Rattus norvegicus Nnmt (Nicotinamide N-methyltransferase) [D4A605]

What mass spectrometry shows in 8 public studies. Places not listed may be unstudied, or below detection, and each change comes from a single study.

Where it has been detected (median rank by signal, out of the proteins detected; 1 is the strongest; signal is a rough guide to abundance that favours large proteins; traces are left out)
  liver | #1400 of 3900 (4 studies, 1100 to 1700)
  spinal cord | #2400 of 7100 (1 study)
  bone marrow mesenchymal stromal cells | #3700 of 7300 (1 study)
  INS-1E cells | #6700 of 10000 (1 study)

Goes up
  hippocampus of 8.5-month-old male rats | NHE6 knockout vs wild type | 1.3x (n=7)

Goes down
  liver of adult female Wistar rats | pregnancy (day 18 of gestation) vs non-pregnant | 1.7x (n=7)

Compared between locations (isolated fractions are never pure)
  Rattus norvegicus INS-1E cells | cytoplasm vs total lysate | 2.3x higher (n=3)